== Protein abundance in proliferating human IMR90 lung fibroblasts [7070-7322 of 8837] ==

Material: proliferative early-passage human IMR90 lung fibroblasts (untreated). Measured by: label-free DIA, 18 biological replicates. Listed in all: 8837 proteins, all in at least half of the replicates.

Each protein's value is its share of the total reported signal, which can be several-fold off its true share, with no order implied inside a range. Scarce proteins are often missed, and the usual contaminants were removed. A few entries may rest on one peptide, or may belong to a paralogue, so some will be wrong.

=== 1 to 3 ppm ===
• ABCA2 (ATP-binding cassette sub-family A member 2) [Q9BZC7]
• ABHD2 (Monoacylglycerol lipase ABHD2) [P08910]
• ACAN (Aggrecan core protein) [P16112]
• ACOT1 (Acyl-coenzyme A thioesterase 1) [Q86TX2]
• ACOT11 (Acyl-coenzyme A thioesterase 11) [Q8WXI4]
• ACP6 (Lysophosphatidic acid phosphatase type 6) [Q9NPH0]
• ADAMTS2 (A disintegrin and metalloproteinase with thrombospondin motifs 2) [O95450]
• ADAT3 (Probable inactive tRNA-specific adenosine deaminase-like protein 3) [Q96EY9]
• ADCY6 (Adenylate cyclase type 6) [O43306]
• ADCY9 (Adenylate cyclase type 9) [O60503]
• ADGRG1 (Adhesion G-protein coupled receptor G1) [Q9Y653]
• ALMS1 (Centrosome-associated protein ALMS1) [Q8TCU4]
• ANAPC16 (Anaphase-promoting complex subunit 16) [Q96DE5]
• ANGPTL2 (Angiopoietin-related protein 2) [Q9UKU9]
• AOC1 (Diamine oxidase [copper-containing]) [P19801]
• APBA2 (Amyloid-beta A4 precursor protein-binding family A member 2) [Q99767]
• APC (Adenomatous polyposis coli protein) [P25054]
• APEX2 (DNA-(apurinic or apyrimidinic site) endonuclease 2) [Q9UBZ4]
• APOBEC3F (DNA dC->dU-editing enzyme APOBEC-3F) [Q8IUX4]
• ARHGEF10L (Rho guanine nucleotide exchange factor 10-like protein) [Q9HCE6]
• ARID3A (AT-rich interactive domain-containing protein 3A) [Q99856]
• ARMCX4 (Armadillo repeat-containing X-linked protein 4) [Q5H9R4]
• ASB1 (Ankyrin repeat and SOCS box protein 1) [Q9Y576]
• ASNSD1 (Asparagine synthetase domain-containing protein 1) [Q9NWL6]
• B3GNT2 (N-acetyllactosaminide beta-1,3-N-acetylglucosaminyltransferase 2) [Q9NY97]
• BANP (Protein BANP) [Q8N9N5]
• BICRA (BRD4-interacting chromatin-remodeling complex-associated protein) [Q9NZM4]
• BLTP2 (Bridge-like lipid transfer protein family member 2) [Q14667]
• BMP1 (Bone morphogenetic protein 1) [P13497]
• BRMS1 (Breast cancer metastasis-suppressor 1) [Q9HCU9]
• BTRC (F-box/WD repeat-containing protein 1A) [Q9Y297]
• C14orf119 (Uncharacterized protein C14orf119) [Q9NWQ9]
• C6orf136 (Uncharacterized protein C6orf136) [Q5SQH8]
• CAMKK1 (Calcium/calmodulin-dependent protein kinase kinase 1) [Q8N5S9]
• CAMKMT (Calmodulin-lysine N-methyltransferase) [Q7Z624]
• CASTOR1 (Cytosolic arginine sensor for mTORC1 subunit 1) [Q8WTX7]
• CCDC117 (Coiled-coil domain-containing protein 117) [Q8IWD4]
• CCDC61 (Centrosomal protein CCDC61) [Q9Y6R9]
• CCNE2 (G1/S-specific cyclin-E2) [O96020]
• CDC6 (Cell division control protein 6 homolog) [Q99741]
• CDK8 (Cyclin-dependent kinase 8) [P49336]
• CENATAC (Centrosomal AT-AC splicing factor) [Q86UT8]
• CEND1 (Cell cycle exit and neuronal differentiation protein 1) [Q8N111]
• CENPA (Histone H3-like centromeric protein A) [P49450]
• CENPO (Centromere protein O) [Q9BU64]
• CEP76 (Centrosomal protein of 76 kDa) [Q8TAP6]
• CES2 (Cocaine esterase) [O00748]
• CFAP410 (Cilia- and flagella-associated protein 410) [O43822]
• CHD9 (Chromodomain-helicase-DNA-binding protein 9) [Q3L8U1]
• CHTF8 (Chromosome transmission fidelity protein 8 homolog) [P0CG13]
• CLEC14A (C-type lectin domain family 14 member A) [Q86T13]
• CLEC3B (Tetranectin) [P05452]
• CNNM3 (Metal transporter CNNM3) [Q8NE01]
• CNNM4 (Metal transporter CNNM4) [Q6P4Q7]
• CNOT6 (CCR4-NOT transcription complex subunit 6) [Q9ULM6]
• CNST (Consortin) [Q6PJW8]
• COA6 (Cytochrome c oxidase assembly factor 6 homolog) [Q5JTJ3]
• COL9A1 (Collagen alpha-1(IX) chain) [P20849]
• COQ7 (NADPH-dependent 3-demethoxyubiquinone 3-hydroxylase, mitochondrial) [Q99807]
• CORIN (Atrial natriuretic peptide-converting enzyme) [Q9Y5Q5]
• CRY1 (Cryptochrome-1) [Q16526]
• CSDC2 (Cold shock domain-containing protein C2) [Q9Y534]
• CXCL12 (Stromal cell-derived factor 1) [P48061]
• CYB561A3 (Lysosomal membrane ascorbate-dependent ferrireductase CYB561A3) [Q8NBI2]
• DDX19B (ATP-dependent RNA helicase DDX19B) [Q9UMR2]
• DHX35 (Probable ATP-dependent RNA helicase DHX35) [Q9H5Z1]
• DOK1 (Docking protein 1) [Q99704]
• DSG2 (Desmoglein-2) [Q14126]
• DSN1 (Kinetochore-associated protein DSN1 homolog) [Q9H410]
• DYNC2I1 (Cytoplasmic dynein 2 intermediate chain 1) [Q8WVS4]
• DYNC2LI1 (Cytoplasmic dynein 2 light intermediate chain 1) [Q8TCX1]
• EBAG9 (Receptor-binding cancer antigen expressed on SiSo cells) [O00559]
• EIF5A2 (Eukaryotic translation initiation factor 5A-2) [Q9GZV4]
• ENC1 (Ectoderm-neural cortex protein 1) [O14682]
• ENTPD7 (Ectonucleoside triphosphate diphosphohydrolase 7) [Q9NQZ7]
• EYA4 (Protein phosphatase EYA4) [O95677]
• FAM171A1 (Protein FAM171A1) [Q5VUB5]
• FAM200C (Protein FAM200C) [Q8IZ13]
• FAM210A (Protein FAM210A) [Q96ND0]
• FANCG (Fanconi anemia group G protein) [O15287]
• FBXO33 (F-box only protein 33) [Q7Z6M2]
• FBXO4 (F-box only protein 4) [Q9UKT5]
• FILIP1L (Filamin A-interacting protein 1-like) [Q4L180]
• FIZ1 (Flt3-interacting zinc finger protein 1) [Q96SL8]
• FMN2 (Formin-2) [Q9NZ56]
• FYN (Tyrosine-protein kinase Fyn) [P06241]
• GALNT3 (Polypeptide N-acetylgalactosaminyltransferase 3) [Q14435]
• GAN (Gigaxonin) [Q9H2C0]
• GEN1 (Flap endonuclease GEN homolog 1) [Q17RS7]
• GTF2IRD1 (General transcription factor II-I repeat domain-containing protein 1) [Q9UHL9]
• HHIP (Hedgehog-interacting protein) [Q96QV1]
• HIGD1A (HIG1 domain family member 1A, mitochondrial) [Q9Y241]
• IBTK (Inhibitor of Bruton tyrosine kinase) [Q9P2D0]
• ICOSLG (ICOS ligand) [O75144]
• IER5L (Immediate early response gene 5-like protein) [Q5T953]
• IFT22 (Intraflagellar transport protein 22 homolog) [Q9H7X7]
• IFT74 (Intraflagellar transport protein 74 homolog) [Q96LB3]
• IKBKE (Inhibitor of nuclear factor kappa-B kinase subunit epsilon) [Q14164]
• IL4R (Interleukin-4 receptor subunit alpha) [P24394]
• INIP (SOSS complex subunit C) [Q9NRY2]
• JMJD1C (Probable JmjC domain-containing histone demethylation protein 2C) [Q15652]
• KANSL3 (KAT8 regulatory NSL complex subunit 3) [Q9P2N6]
• KAT14 (Cysteine-rich protein 2-binding protein) [Q9H8E8]
• KBTBD7 (Kelch repeat and BTB domain-containing protein 7) [Q8WVZ9]
• KDM4B (Lysine-specific demethylase 4B) [O94953]
• KIF18A (Kinesin-like protein KIF18A) [Q8NI77]
• KITLG (Kit ligand) [P21583]
• KLF12 (Krueppel-like factor 12) [Q9Y4X4]
• KLHDC10 (Kelch domain-containing protein 10) [Q6PID8]
• KLHDC8B (Kelch domain-containing protein 8B) [Q8IXV7]
• KLHL18 (Kelch-like protein 18) [O94889]
• KLHL36 (Kelch-like protein 36) [Q8N4N3]
• KXD1 (KxDL motif-containing protein 1) [Q9BQD3]
• LRP5 (Low-density lipoprotein receptor-related protein 5) [O75197]
• LRP8 (Low-density lipoprotein receptor-related protein 8) [Q14114]
• MANEA (Glycoprotein endo-alpha-1,2-mannosidase) [Q5SRI9]
• MARK4 (MAP/microtubule affinity-regulating kinase 4) [Q96L34]
• MBD4 (Methyl-CpG-binding domain protein 4) [O95243]
• MED10 (Mediator of RNA polymerase II transcription subunit 10) [Q9BTT4]
• MED28 (Mediator of RNA polymerase II transcription subunit 28) [Q9H204]
• METTL25 (Probable methyltransferase-like protein 25) [Q8N6Q8]
• METTL8 (tRNA N(3)-cytidine methyltransferase METTL8, mitochondrial) [Q9H825]
• MEX3A (RNA-binding protein MEX3A) [A1L020]
• MFSD3 (Major facilitator superfamily domain-containing protein 3) [Q96ES6]
• MIS12 (Protein MIS12 homolog) [Q9H081]
• MRPL42 (Large ribosomal subunit protein mL42) [Q9Y6G3]
• NAA38 (N-alpha-acetyltransferase 38, NatC auxiliary subunit) [Q9BRA0]
• NAALADL2 (Inactive N-acetylated-alpha-linked acidic dipeptidase-like protein 2) [Q58DX5]
• NCAM1 (Neural cell adhesion molecule 1) [P13591]
• NCOA7 (Nuclear receptor coactivator 7) [Q8NI08]
• NEK3 (Serine/threonine-protein kinase Nek3) [P51956]
• NFATC4 (Nuclear factor of activated T-cells, cytoplasmic 4) [Q14934]
• NOPCHAP1 (NOP protein chaperone 1) [Q8N5I9]
• NPAT (Protein NPAT) [Q14207]
• NR2C2AP (Nuclear receptor 2C2-associated protein) [Q86WQ0]
• NRDE2 (Nuclear exosome regulator NRDE2) [Q9H7Z3]
• NUDT12 (NAD-capped RNA hydrolase NUDT12) [Q9BQG2]
• OMA1 (Metalloendopeptidase OMA1, mitochondrial) [Q96E52]
• ORMDL1 (ORM1-like protein 1) [Q9P0S3]
• OSBPL10 (Oxysterol-binding protein-related protein 10) [Q9BXB5]
• OXTR (Oxytocin receptor) [P30559]
• P2RX4 (P2X purinoceptor 4) [Q99571]
• PAN3 (PAN2-PAN3 deadenylation complex subunit PAN3) [Q58A45]
• PANK2 (Pantothenate kinase 2, mitochondrial) [Q9BZ23]
• PARD3B (Partitioning defective 3 homolog B) [Q8TEW8]
• PARP10 (Protein mono-ADP-ribosyltransferase PARP10) [Q53GL7]
• PCDHGB7 (Protocadherin gamma-B7) [Q9Y5F8]
• PEX12 (Peroxisome assembly protein 12) [O00623]
• PHF19 (PHD finger protein 19) [Q5T6S3]
• PHF20L1 (PHD finger protein 20-like protein 1) [A8MW92]
• PHF21A (PHD finger protein 21A) [Q96BD5]
• PIAS3 (E3 SUMO-protein ligase PIAS3) [Q9Y6X2]
• PIGQ (Phosphatidylinositol N-acetylglucosaminyltransferase subunit Q) [Q9BRB3]
• PITPNM1 (Membrane-associated phosphatidylinositol transfer protein 1) [O00562]
• PLEKHA6 (Pleckstrin homology domain-containing family A member 6) [Q9Y2H5]
• PNPLA4 (Patatin-like phospholipase domain-containing protein 4) [P41247]
• POC5 (Centrosomal protein POC5) [Q8NA72]
• POLG2 (DNA polymerase subunit gamma-2) [Q9UHN1]
• PPM1M (Protein phosphatase 1M) [Q96MI6]
• PRELID1 (PRELI domain-containing protein 1, mitochondrial) [Q9Y255]
• PRR14L (Protein PRR14L) [Q5THK1]
• PSD3 (PH and SEC7 domain-containing protein 3) [Q9NYI0]
• R3HDM4 (R3H domain-containing protein 4) [Q96D70]
• RBL2 (Retinoblastoma-like protein 2) [Q08999]
• RBM24 (RNA-binding protein 24) [Q9BX46]
• RCAN1 (Calcipressin-1) [P53805]
• RCBTB1 (RCC1 and BTB domain-containing protein 1) [Q8NDN9]
• RFXANK (DNA-binding protein RFXANK) [O14593]
• RGL1 (Ral guanine nucleotide dissociation stimulator-like 1) [Q9NZL6]
• RGS12 (Regulator of G-protein signaling 12) [O14924]
• RIN2 (Ras and Rab interactor 2) [Q8WYP3]
• RIT1 (GTP-binding protein Rit1) [Q92963]
• ROGDI (Protein rogdi homolog) [Q9GZN7]
• RPS6KC1 (Ribosomal protein S6 kinase delta-1) [Q96S38]
• RREB1 (Ras-responsive element-binding protein 1) [Q92766]
• RSRC1 (Serine/Arginine-related protein 53) [Q96IZ7]
• RUSC1 (AP-4 complex accessory subunit RUSC1) [Q9BVN2]
• S1PR3 (Sphingosine 1-phosphate receptor 3) [Q99500]
• SAP30L (Histone deacetylase complex subunit SAP30L) [Q9HAJ7]
• SCAI (Protein SCAI) [Q8N9R8]
• SCAND1 (SCAN domain-containing protein 1) [P57086]
• SDC3 (Syndecan-3) [O75056]
• SDCCAG8 (Serologically defined colon cancer antigen 8) [Q86SQ7]
• SERAC1 (Protein SERAC1) [Q96JX3]
• SERPINA12 (Serpin A12) [Q8IW75]
• SHC3 (SHC-transforming protein 3) [Q92529]
• SHQ1 (Protein SHQ1 homolog) [Q6PI26]
• SIK3 (Serine/threonine-protein kinase SIK3) [Q9Y2K2]
• SLC22A17 (Solute carrier family 22 member 17) [Q8WUG5]
• SLC25A30 (Kidney mitochondrial carrier protein 1) [Q5SVS4]
• SLC2A6 (Solute carrier family 2, facilitated glucose transporter member 6) [Q9UGQ3]
• SLC35D1 (Nucleotide sugar transporter SLC35D1) [Q9NTN3]
• SMIM13 (Small integral membrane protein 13) [P0DJ93]
• SMO (Protein smoothened) [Q99835]
• SNAP47 (Synaptosomal-associated protein 47) [Q5SQN1]
• SNAPC3 (snRNA-activating protein complex subunit 3) [Q92966]
• SNX11 (Sorting nexin-11) [Q9Y5W9]
• SP110 (Sp110 nuclear body protein) [Q9HB58]
• SPEG (Striated muscle preferentially expressed protein kinase) [Q15772]
• SPRED1 (Sprouty-related, EVH1 domain-containing protein 1) [Q7Z699]
• SSBP3 (Single-stranded DNA-binding protein 3) [Q9BWW4]
• SSNA1 (Microtubule nucleation factor SSNA1) [O43805]
• STX1B (Syntaxin-1B) [P61266]
• SUPT20H (Transcription factor SPT20 homolog) [Q8NEM7]
• SVIP (Small VCP/p97-interacting protein) [Q8NHG7]
• SZT2 (KICSTOR complex protein SZT2) [Q5T011]
• TAF1C (TATA box-binding protein-associated factor RNA polymerase I subunit C) [Q15572]
• TAF9 (Transcription initiation factor TFIID subunit 9) [Q16594]
• TAF9B (Transcription initiation factor TFIID subunit 9B) [Q9HBM6]
• TBC1D16 (TBC1 domain family member 16) [Q8TBP0]
• TBC1D7 (TBC1 domain family member 7) [Q9P0N9]
• TBL1X (F-box-like/WD repeat-containing protein TBL1X) [O60907]
• TCF3 (Transcription factor E2-alpha) [P15923]
• TICAM1 (TIR domain-containing adapter molecule 1) [Q8IUC6]
• TIMM8A (Mitochondrial import inner membrane translocase subunit Tim8 A) [O60220]
• TM7SF2 (Delta(14)-sterol reductase TM7SF2) [O76062]
• TMA7 (Translation machinery-associated protein 7) [Q9Y2S6]
• TMEM101 (Transmembrane protein 101) [Q96IK0]
• TMEM138 (Transmembrane protein 138) [Q9NPI0]
• TMEM164 (Transmembrane protein 164) [Q5U3C3]
• TMEM19 (Transmembrane protein 19) [Q96HH6]
• TMEM222 (Transmembrane protein 222) [Q9H0R3]
• TMEM260 (Protein O-mannosyl-transferase TMEM260) [Q9NX78]
• TMEM94 (Transmembrane protein 94) [Q12767]
• TMEM98 (Transmembrane protein 98) [Q9Y2Y6]
• TNFAIP1 (BTB/POZ domain-containing adapter for CUL3-mediated RhoA degradation protein 2) [Q13829]
• TNFRSF11B (Tumor necrosis factor receptor superfamily member 11B) [O00300]
• TRAF5 (TNF receptor-associated factor 5) [O00463]
• TRERF1 (Transcriptional-regulating factor 1) [Q96PN7]
• TRIM38 (E3 ubiquitin-protein ligase TRIM38) [O00635]
• TRIM62 (E3 ubiquitin-protein ligase TRIM62) [Q9BVG3]
• TRIT1 (tRNA dimethylallyltransferase) [Q9H3H1]
• TSPAN5 (Tetraspanin-5) [P62079]
• TTC12 (Tetratricopeptide repeat protein 12) [Q9H892]
• TTLL5 (Tubulin polyglutamylase TTLL5) [Q6EMB2]
• TYMP (Thymidine phosphorylase) [P19971]
• ULBP2 (UL16-binding protein 2) [Q9BZM5]
• UNC119 (Protein unc-119 homolog A) [Q13432]
• USP46 (Ubiquitin carboxyl-terminal hydrolase 46) [P62068]
• VAMP4 (Vesicle-associated membrane protein 4) [O75379]
• VHL (von Hippel-Lindau disease tumor suppressor) [P40337]
• VRK3 (Serine/threonine-protein kinase VRK3) [Q8IV63]
• WDR35 (WD repeat-containing protein 35) [Q9P2L0]
• WWP1 (NEDD4-like E3 ubiquitin-protein ligase WWP1) [Q9H0M0]
• XRCC3 (DNA repair protein XRCC3) [O43542]
• ZBTB4 (Zinc finger and BTB domain-containing protein 4) [Q9P1Z0]
• ZDHHC18 (Palmitoyltransferase ZDHHC18) [Q9NUE0]
• ZNF277 (Zinc finger protein 277) [Q9NRM2]
• ZNF460 (Zinc finger protein 460) [Q14592]
• ZNF516 (Zinc finger protein 516) [Q92618]
• ZNF654 (Zinc finger protein 654) [Q8IZM8]
• ZNF800 (Zinc finger protein 800) [Q2TB10]
• ZNRF1 (E3 ubiquitin-protein ligase ZNRF1) [Q8ND25]